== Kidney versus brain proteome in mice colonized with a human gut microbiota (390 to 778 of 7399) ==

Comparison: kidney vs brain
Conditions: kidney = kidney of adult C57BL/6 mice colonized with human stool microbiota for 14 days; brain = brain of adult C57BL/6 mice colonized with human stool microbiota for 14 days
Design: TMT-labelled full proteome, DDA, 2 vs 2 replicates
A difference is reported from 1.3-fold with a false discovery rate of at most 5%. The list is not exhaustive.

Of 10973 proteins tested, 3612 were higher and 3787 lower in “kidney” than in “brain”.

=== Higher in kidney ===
Gimap4 [Q99JY3]	5.8x, 2/2 agree
Cdh1 [P09803]	5.8x, 2/2 agree
Coq10b [Q3THF9]	5.8x, 2/2 agree
Hsd17b11 [Q9EQ06]	5.7x, 2/2 agree
Ace [P09470]	5.7x, 2/2 agree
Them7 [Q9DCP4]	5.7x, 2/2 agree
Lect2 [O88803]	5.7x, 2/2 agree
Ezr [P26040]	5.7x, 2/2 agree
Shmt2 [Q9CZN7]	5.7x, 2/2 agree
Slco1a6 [Q99J94]	5.7x, 2/2 agree
Cyp2j11 [Q3UNV2]	5.7x, 2/2 agree
Cubn [Q9JLB4]	5.7x, 2/2 agree
Slc9a3 [G3X939]	5.6x, 2/2 agree
Aldh4a1 [Q8CHT0]	5.6x, 2/2 agree
S100a11 [P50543]	5.6x, 2/2 agree
Samd9l [Q69Z37]	5.6x, 2/2 agree
Chia [Q91XA9]	5.6x, 2/2 agree
Slco1a1 [Q9QXZ6]	5.6x, 2/2 agree
Csad [Q9DBE0]	5.6x, 2/2 agree
Fmo1 [P50285]	5.6x, 2/2 agree
Slc22a19 [Q8VCA0]	5.6x, 2/2 agree
Atp6v1g3 [Q8BMC1]	5.6x, 2/2 agree
Ca5b [Q9QZA0]	5.5x, 2/2 agree
Slc25a10 [Q9QZD8]	5.5x, 2/2 agree
Fuca2 [Q99KR8]	5.5x, 2/2 agree
Decr1 [Q9CQ62]	5.5x, 2/2 agree
Cndp1 [Q8BUG2]	5.5x, 2/2 agree
Aass [Q99K67]	5.5x, 2/2 agree
Agps [Q8C0I1]	5.4x, 2/2 agree
Slc7a7 [Q9Z1K8]	5.4x, 2/2 agree
Atp6v1b1 [Q91YH6]	5.4x, 2/2 agree
Acox2 [Q9QXD1]	5.4x, 2/2 agree
Usp2 [O88623]	5.4x, 2/2 agree
Pafah2 [Q8VDG7]	5.4x, 2/2 agree
Myo7b [Q99MZ6]	5.4x, 2/2 agree
Slc37a4 [A0A1L1SUI3]	5.4x, 2/2 agree
Clic1 [Q9Z1Q5]	5.3x, 2/2 agree
Slc16a10 [Q3U9N9]	5.3x, 2/2 agree
Upk2 [P38575]	5.3x, 2/2 agree
Bicc1 [Q99MQ1]	5.3x, 2/2 agree
Gk [Q64516]	5.3x, 2/2 agree
Aldh8a1 [Q8BH00]	5.3x, 2/2 agree
Tgm2 [P21981]	5.3x, 2/2 agree
Bcat2 [O35855]	5.3x, 2/2 agree
Sord [Q64442]	5.3x, 2/2 agree
Smim24 [Q0VG18]	5.3x, 2/2 agree
Mettl7a2 [Q5I0W6]	5.3x, 2/2 agree
Tacstd2 [Q8BGV3]	5.3x, 2/2 agree
Dpep1 [P31428]	5.3x, 2/2 agree
Trpv4 [Q9EPK8]	5.2x, 2/2 agree
P01631 Ig kappa chain V-II region 26-10	5.2x, 2/2 agree
Card19 [Q9D1I2]	5.2x, 2/2 agree
Vill [Q91YD6]	5.2x, 2/2 agree
Cfd [P03953]	5.2x, 2/2 agree
Erich4 [Q3UNU4]	5.2x, 2/2 agree
Col6a3 [E9PWQ3]	5.2x, 2/2 agree
Abcd3 [P55096]	5.2x, 2/2 agree
Ivd [Q9JHI5]	5.2x, 2/2 agree
Akr7a2 [Q8CG76]	5.2x, 2/2 agree
Mthfs [Q9D110]	5.2x, 2/2 agree
Tkfc [Q8VC30]	5.2x, 2/2 agree
Slc22a26 [Q91WJ2]	5.2x, 2/2 agree
Slc25a30 [Q9CR58]	5.2x, 2/2 agree
Rdh10 [Q8VCH7]	5.1x, 2/2 agree
Cckar [O08786]	5.1x, 2/2 agree
Mgam [A0A571BF69]	5.1x, 2/2 agree
Bpifa2 [P07743]	5.1x, 2/2 agree
Acsm5 [Q8BGA8]	5.1x, 2/2 agree
Dglucy [Q8BH86]	5.1x, 2/2 agree
Slc52a3 [Q9D6X5]	5.1x, 2/2 agree
Serpina1d [Q00897]	5.1x, 2/2 agree
Msra [Q9D6Y7]	5.1x, 2/2 agree
Aqp2 [P56402]	5.1x, 2/2 agree
Ugt1a7 [Q6ZQM8]	5.1x, 2/2 agree
Pbld1 [Q9DCG6]	5.1x, 2/2 agree
Timp3 [P39876]	5.1x, 2/2 agree
Aldh9a1 [Q9JLJ2]	5.1x, 2/2 agree
Rbpms [Q9WVB0]	5.1x, 2/2 agree
Alb [P07724]	5.1x, 2/2 agree
Itgb6 [Q9Z0T9]	5.1x, 2/2 agree
Pgam2 [O70250]	5x, 2/2 agree
Atg4a [Q8C9S8]	5x, 2/2 agree
Col14a1 [Q80X19]	5x, 2/2 agree
Ugt3a1 [Q3UP75]	5x, 2/2 agree
Ybx2 [Q9Z2C8]	5x, 2/2 agree
Aldob [Q91Y97]	5x, 2/2 agree
Bphl [Q8R164]	5x, 2/2 agree
Ephx2 [P34914]	5x, 2/2 agree
Susd2 [Q9DBX3]	5x, 2/2 agree
Rbm47 [Q91WT8]	5x, 2/2 agree
Sqor [Q9R112]	4.9x, 2/2 agree
Serpina1e [Q00898]	4.9x, 2/2 agree
Slc19a3 [Q99PL8]	4.9x, 2/2 agree
Isoc2b [Q9DCC7]	4.9x, 2/2 agree
Mettl26 [Q9DCS2]	4.9x, 2/2 agree
Anxa13 [Q99JG3]	4.9x, 2/2 agree
Aspn [Q99MQ4]	4.9x, 2/2 agree
Cdhr2 [E9Q7P9]	4.9x, 2/2 agree
Emcn [Q9R0H2]	4.9x, 2/2 agree
Gm11992 [Q5SS90]	4.9x, 2/2 agree
Espn [Q9ET47]	4.9x, 2/2 agree
Kl [O35082]	4.9x, 2/2 agree
Guca2b [O09051]	4.9x, 2/2 agree
Trpv5 [P69744]	4.9x, 2/2 agree
Ugt2b37 [Q8VCN3]	4.9x, 2/2 agree
Sod3 [O09164]	4.9x, 2/2 agree
Sgk2 [Q9QZS5]	4.8x, 2/2 agree
Ak2 [Q9WTP6]	4.8x, 2/2 agree
Rab20 [P35295]	4.8x, 2/2 agree
Cpq [Q9WVJ3]	4.8x, 2/2 agree
Slc1a5 [P51912]	4.8x, 2/2 agree
Paqr5 [Q9DCU0]	4.8x, 2/2 agree
Dhtkd1 [A2ATU0]	4.8x, 2/2 agree
Col6a2 [Q02788]	4.8x, 2/2 agree
Lgmn [O89017]	4.8x, 2/2 agree
Abcg4 [Q91WA9]	4.7x, 2/2 agree
Serpinc1 [P32261]	4.7x, 2/2 agree
Iah1 [Q9DB29]	4.7x, 2/2 agree
Slc13a2 [Q9ES88]	4.7x, 2/2 agree
Fbxo40 [P62932]	4.7x, 2/2 agree
Slc25a21 [Q8BZ09]	4.7x, 2/2 agree
Tmlhe [Q91ZE0]	4.7x, 2/2 agree
Acadl [P51174]	4.7x, 2/2 agree
Selenbp1 [P17563]	4.7x, 2/2 agree
Susd3 [Q9D176]	4.7x, 2/2 agree
Plau [P06869]	4.7x, 2/2 agree
Fermt1 [P59113]	4.7x, 2/2 agree
Slc22a1 [O08966]	4.7x, 2/2 agree
Serpina3k [P07759]	4.7x, 2/2 agree
Hsd3b4 [Q61767]	4.7x, 2/2 agree
Slc6a20b [O88575]	4.7x, 2/2 agree
Enpp3 [Q6DYE8]	4.7x, 2/2 agree
Mcrip2 [Q9CQB2]	4.7x, 2/2 agree
Tpmt [O55060]	4.7x, 2/2 agree
Ech1 [O35459]	4.6x, 2/2 agree
Etfb [Q9DCW4]	4.6x, 2/2 agree
Eva1b [Q8K2Y3]	4.6x, 2/2 agree
Rbpms2 [Q8VC52]	4.6x, 2/2 agree
Myo1c [Q9WTI7]	4.6x, 2/2 agree
Tagln2 [Q9WVA4]	4.6x, 2/2 agree
Dcn [P28654]	4.6x, 2/2 agree
Slc2a5 [Q9WV38]	4.6x, 2/2 agree
Serpina1b [P22599]	4.6x, 2/2 agree
Vnn1 [Q9Z0K8]	4.6x, 2/2 agree
Igfbp7 [Q61581]	4.6x, 2/2 agree
Pah [P16331]	4.5x, 2/2 agree
Flvcr2 [Q91X85]	4.5x, 2/2 agree
Tjap1 [Q9DCD5]	4.5x, 2/2 agree
Me1 [P06801]	4.5x, 2/2 agree
Nherf1 [P70441]	4.5x, 2/2 agree
Aif1l [Q9EQX4]	4.5x, 2/2 agree
Gna14 [P30677]	4.5x, 2/2 agree
Slc17a5 [Q8BN82]	4.5x, 2/2 agree
Csrp2 [P97314]	4.5x, 2/2 agree
Nnt [Q61941]	4.5x, 2/2 agree
B3galnt2 [Q8BG28]	4.5x, 2/2 agree
Acot12 [Q9DBK0]	4.5x, 2/2 agree
Apom [Q9Z1R3]	4.4x, 2/2 agree
Lamb1 [P02469]	4.4x, 2/2 agree
Pc [Q05920]	4.4x, 2/2 agree
Orm1 [Q60590]	4.4x, 2/2 agree
Sult1c2 [Q9D939]	4.4x, 2/2 agree
Glb1l2 [Q3UPY5]	4.4x, 2/2 agree
Acot2 [Q9QYR9]	4.4x, 2/2 agree
Enpep [P16406]	4.4x, 2/2 agree
Coasy [Q9DBL7]	4.4x, 2/2 agree
Helq [Q2VPA6]	4.4x, 2/2 agree
Slco2a1 [Q9EPT5]	4.4x, 2/2 agree
Slc17a1 [Q61983]	4.4x, 2/2 agree
Lipa [Q9Z0M5]	4.4x, 2/2 agree
Npnt [Q91V88]	4.4x, 2/2 agree
Chpt1 [Q8C025]	4.3x, 2/2 agree
Cpt1a [P97742]	4.3x, 2/2 agree
Nat8 [Q9JIY7]	4.3x, 2/2 agree
Ptgr1 [Q91YR9]	4.3x, 2/2 agree
Cyba [Q61462]	4.3x, 2/2 agree
Scp2 [P32020]	4.3x, 2/2 agree
Ighm [P01872]	4.3x, 2/2 agree
Cyp24a1 [Q64441]	4.3x, 2/2 agree
Aco1 [P28271]	4.3x, 2/2 agree
Hibadh [Q99L13]	4.3x, 2/2 agree
Igkv1-135 [A0A0B4J1H7]	4.3x, 2/2 agree
Galns [Q571E4]	4.3x, 2/2 agree
Dcxr [Q91X52]	4.3x, 2/2 agree
Vamp8 [O70404]	4.3x, 2/2 agree
Idh1 [O88844]	4.3x, 2/2 agree
Clec11a [O88200]	4.3x, 2/2 agree
Anxa4 [P97429]	4.3x, 2/2 agree
Acat1 [Q8QZT1]	4.3x, 2/2 agree
Cyp2j5 [O54749]	4.3x, 2/2 agree
Eci2 [Q9WUR2]	4.3x, 2/2 agree
Hpx [Q91X72]	4.3x, 2/2 agree
Trim47 [Q8C0E3]	4.3x, 2/2 agree
Msn [P26041]	4.3x, 2/2 agree
Tnfaip8 [Q921Z5]	4.3x, 2/2 agree

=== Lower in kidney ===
S100b [P50114]	7.9x, 2/2 agree
Nrcam [Q810U4]	7.9x, 2/2 agree
Cbln3 [Q9JHG0]	7.9x, 2/2 agree
Hepacam [Q640R3]	7.8x, 2/2 agree
Cbarp [Q66L44]	7.8x, 2/2 agree
Rtn4r [Q99PI8]	7.8x, 2/2 agree
Obscn [A2AAJ9]	7.8x, 2/2 agree
Cacng8 [Q8VHW2]	7.7x, 2/2 agree
Dbndd1 [Q9CZ00]	7.7x, 2/2 agree
Plppr2 [Q8VCY8]	7.7x, 2/2 agree
Stx1a [O35526]	7.7x, 2/2 agree
Fam169a [Q5XG69]	7.7x, 2/2 agree
Astn1 [Q61137]	7.7x, 2/2 agree
Tubb3 [Q9ERD7]	7.7x, 2/2 agree
Ntrk2 [P15209]	7.7x, 2/2 agree
Fam131b [Q3TY60]	7.7x, 2/2 agree
Cmtm5 [Q9D6G9]	7.7x, 2/2 agree
Gsg1l [D3Z7H4]	7.7x, 2/2 agree
Ccsap [Q8QZT2]	7.7x, 2/2 agree
Kcnc3 [Q63959]	7.7x, 2/2 agree
Tmem63c [Q8CBX0]	7.7x, 2/2 agree
Frrs1l [B1AXV0]	7.6x, 2/2 agree
Smpd3 [Q9JJY3]	7.6x, 2/2 agree
Fez1 [Q8K0X8]	7.6x, 2/2 agree
Mag [P20917]	7.6x, 2/2 agree
Camk2g [Q923T9]	7.6x, 2/2 agree
Pde10a [Q8CA95]	7.6x, 2/2 agree
Htr2a [P35363]	7.6x, 2/2 agree
Slc6a17 [Q8BJI1]	7.6x, 2/2 agree
Gabra5 [Q8BHJ7]	7.6x, 2/2 agree
Rtl8c [Q9D6I0]	7.6x, 2/2 agree
Phyhip [Q8K0S0]	7.6x, 2/2 agree
Acsbg1 [Q99PU5]	7.6x, 2/2 agree
Prmt8 [Q6PAK3]	7.6x, 2/2 agree
Sirpa [P97797]	7.5x, 2/2 agree
Ncan [P55066]	7.5x, 2/2 agree
Lhfpl4 [Q5U4E0]	7.5x, 2/2 agree
Pex5l [Q8C437]	7.5x, 2/2 agree
Cnih2 [O35089]	7.5x, 2/2 agree
Rhbdl1 [Q8VC82]	7.5x, 2/2 agree
Nsg1 [Q62092]	7.5x, 2/2 agree
Diras2 [Q5PR73]	7.4x, 2/2 agree
Slc38a1 [Q8K2P7]	7.4x, 2/2 agree
Slc1a2 [P43006]	7.4x, 2/2 agree
Syngr3 [Q8R191]	7.4x, 2/2 agree
Scn4b [Q7M729]	7.4x, 2/2 agree
Dnal1 [Q05A62]	7.4x, 2/2 agree
Slc8a2 [Q8K596]	7.3x, 2/2 agree
Gpm6b [P35803]	7.3x, 2/2 agree
Wasf1 [Q8R5H6]	7.3x, 2/2 agree
Carmil2 [Q3V3V9]	7.3x, 2/2 agree
Gria2 [P23819]	7.3x, 2/2 agree
Ntng1 [Q8R4G0]	7.2x, 2/2 agree
Vcan [Q62059]	7.2x, 2/2 agree
Pde1b [Q01065]	7.2x, 2/2 agree
Tubb6 [Q922F4]	7.2x, 2/2 agree
Dnajc5 [P60904]	7.2x, 2/2 agree
Pmch [P56942]	7.1x, 2/2 agree
Ttc9 [Q3V038]	7.1x, 2/2 agree
Nrn1 [Q8CFV4]	7.1x, 2/2 agree
Btbd17 [Q9DB72]	7.1x, 2/2 agree
Lsamp [Q8BLK3]	7.1x, 2/2 agree
Nsf [P46460]	7.1x, 2/2 agree
S100a5 [P63084]	7.1x, 2/2 agree
Scrg1 [O88745]	7.1x, 2/2 agree
Lgi3 [Q8K406]	7.1x, 2/2 agree
Nptx1 [Q62443]	7.1x, 2/2 agree
Jph3 [Q9ET77]	7.1x, 2/2 agree
Ppp2r2c [Q8BG02]	7x, 2/2 agree
Rab30 [Q923S9]	7x, 2/2 agree
Adcy1 [O88444]	7x, 2/2 agree
Pgm2l1 [Q8CAA7]	7x, 2/2 agree
Marcks [P26645]	7x, 2/2 agree
Synpr [Q8BGN8]	7x, 2/2 agree
Syt17 [Q920M7]	7x, 2/2 agree
Iglon5 [Q8HW98]	6.9x, 2/2 agree
Kcnd3 [Q9Z0V1]	6.9x, 2/2 agree
Spock2 [Q9ER58]	6.9x, 2/2 agree
Cyrib [Q921M7]	6.9x, 2/2 agree
Tmsb10 [Q6ZWY8]	6.9x, 2/2 agree
Scg2 [Q03517]	6.9x, 2/2 agree
Acot7 [Q91V12]	6.9x, 2/2 agree
Dpysl5 [Q9EQF6]	6.9x, 2/2 agree
Fscn1 [Q61553]	6.8x, 2/2 agree
Dpysl4 [O35098]	6.8x, 2/2 agree
Sez6l [Q6P1D5]	6.8x, 2/2 agree
Stum [Q0VBF8]	6.8x, 2/2 agree
Rph3a [P47708]	6.8x, 2/2 agree
Prrt3 [Q6PE13]	6.8x, 2/2 agree
Slc7a10 [P63115]	6.8x, 2/2 agree
Rftn2 [Q8CHX7]	6.8x, 2/2 agree
Nsg2 [P47759]	6.8x, 2/2 agree
Dner [Q8JZM4]	6.8x, 2/2 agree
Nova1 [Q9JKN6]	6.8x, 2/2 agree
Gabbr2 [Q80T41]	6.8x, 2/2 agree
Fam219a [Q9D772]	6.7x, 2/2 agree
Icam5 [Q60625]	6.7x, 2/2 agree
Ank2 [Q8C8R3]	6.7x, 2/2 agree
Ctnna2 [Q61301]	6.7x, 2/2 agree
Nptxr [Q99J85]	6.7x, 2/2 agree
Gabbr1 [Q9WV18]	6.7x, 2/2 agree
Cplx2 [P84086]	6.7x, 2/2 agree
Rap1gds1 [E9Q912]	6.7x, 2/2 agree
Septin3 [Q9Z1S5]	6.6x, 2/2 agree
Necap1 [Q9CR95]	6.6x, 2/2 agree
Elavl4 [Q61701]	6.6x, 2/2 agree
Pfn2 [Q9JJV2]	6.6x, 2/2 agree
Tnr [Q8BYI9]	6.6x, 2/2 agree
Hcn2 [O88703]	6.6x, 2/2 agree
Acsl6 [Q91WC3]	6.6x, 2/2 agree
Tub [P50586]	6.6x, 2/2 agree
Gprin1 [Q3UNH4]	6.6x, 2/2 agree
Gng8 [P63078]	6.6x, 2/2 agree
Celf5 [A0A5F8MPH2]	6.5x, 2/2 agree
F3 [P20352]	6.5x, 2/2 agree
Bin1 [O08539]	6.5x, 2/2 agree
Ermn [Q5EBJ4]	6.5x, 2/2 agree
Rab3c [P62823]	6.5x, 2/2 agree
Slc24a2 [Q8BUN9]	6.5x, 2/2 agree
Add2 [Q9QYB8]	6.5x, 2/2 agree
Penk [P22005]	6.5x, 2/2 agree
Adam23 [Q9R1V7]	6.5x, 2/2 agree
Sgip1 [Q8VD37]	6.5x, 2/2 agree
Slc25a22 [Q9D6M3]	6.5x, 2/2 agree
Cntn2 [Q61330]	6.4x, 2/2 agree
Syn3 [Q8JZP2]	6.4x, 2/2 agree
Glrb [P48168]	6.4x, 2/2 agree
Rcan2 [Q9JHG2]	6.4x, 2/2 agree
Bsn [O88737]	6.4x, 2/2 agree
Dclk1 [Q9JLM8]	6.4x, 2/2 agree
Asphd2 [Q80VP9]	6.4x, 2/2 agree
Igsf21 [Q7TNR6]	6.4x, 2/2 agree
Scn2a [B1AWN6]	6.4x, 2/2 agree
Slc6a7 [Q6PGE7]	6.4x, 2/2 agree
Faim2 [Q8K097]	6.4x, 2/2 agree
Dgkb [Q6NS52]	6.4x, 2/2 agree
Aqp4 [P55088]	6.4x, 2/2 agree
Extl1 [Q9JKV7]	6.4x, 2/2 agree
Pip5k1c [O70161]	6.3x, 2/2 agree
Kif5c [P28738]	6.3x, 2/2 agree
Slc25a27 [Q9D6D0]	6.3x, 2/2 agree
Pde2a [Q922S4]	6.3x, 2/2 agree
Gabra6 [P16305]	6.3x, 2/2 agree
Gabra3 [P26049]	6.3x, 2/2 agree
Cadm3 [Q99N28]	6.3x, 2/2 agree
Adra2a [Q01338]	6.3x, 2/2 agree
Rhob [P62746]	6.3x, 2/2 agree
Mpp2 [Q9WV34]	6.3x, 2/2 agree
Rgs6 [Q9Z2H2]	6.3x, 2/2 agree
Kcnq2 [Q9Z351]	6.3x, 2/2 agree
Bcan [Q61361]	6.3x, 2/2 agree
Cacna2d2 [Q6PHS9]	6.2x, 2/2 agree
Dlgap1 [Q9D415]	6.2x, 2/2 agree
Ncald [Q91X97]	6.2x, 2/2 agree
Cdh13 [Q9WTR5]	6.2x, 2/2 agree
Slc6a9 [P28571]	6.2x, 2/2 agree
Dnajc27 [Q8CFP6]	6.2x, 2/2 agree
Myo5a [Q99104]	6.2x, 2/2 agree
Csdc2 [Q91YQ3]	6.2x, 2/2 agree
Lgi1 [Q9JIA1]	6.2x, 2/2 agree
Syngap1 [F6SEU4]	6.2x, 2/2 agree
Dnm3 [Q8BZ98]	6.2x, 2/2 agree
Ogdhl [E9Q7L0]	6.2x, 2/2 agree
Tuba1a [P68369]	6.2x, 2/2 agree
Scn1a [A2APX8]	6.1x, 2/2 agree
Fam234b [Q8BYI8]	6.1x, 2/2 agree
Septin6 [Q9R1T4]	6.1x, 2/2 agree
Gpr17 [Q6NS65]	6.1x, 2/2 agree
Stmn3 [O70166]	6.1x, 2/2 agree
Svip [Q3UZP4]	6.1x, 2/2 agree
Dpp6 [Q9Z218]	6.1x, 2/2 agree
Gabrg1 [Q9R0Y8]	6.1x, 2/2 agree
Prkar2b [P31324]	6.1x, 2/2 agree
Trim46 [Q7TNM2]	6.1x, 2/2 agree
Ap3b2 [Q9JME5]	6.1x, 2/2 agree
Ncs1 [Q8BNY6]	6x, 2/2 agree
Psd3 [Q2PFD7]	6x, 2/2 agree
Lrrc73 [B2RWC4]	6x, 2/2 agree
Cpne6 [Q9Z140]	6x, 2/2 agree
Pea15 [Q62048]	6x, 2/2 agree
Nat14 [Q8BVG8]	6x, 2/2 agree
St8sia3 [Q64689]	6x, 2/2 agree
Padi2 [Q08642]	6x, 2/2 agree
Atp8a1 [P70704]	6x, 2/2 agree
Prune2 [Q52KR3]	6x, 2/2 agree
Ptpn5 [P54830]	6x, 2/2 agree
Gpr158 [Q8C419]	6x, 2/2 agree
Ndrg2 [Q9QYG0]	6x, 2/2 agree
Pmm1 [O35621]	6x, 2/2 agree
Anln [Q8K298]	6x, 2/2 agree
Dpp10 [Q6NXK7]	6x, 2/2 agree
Pclo [Q9QYX7]	6x, 2/2 agree
Opalin [Q7M750]	5.9x, 2/2 agree
Cnr1 [P47746]	5.9x, 2/2 agree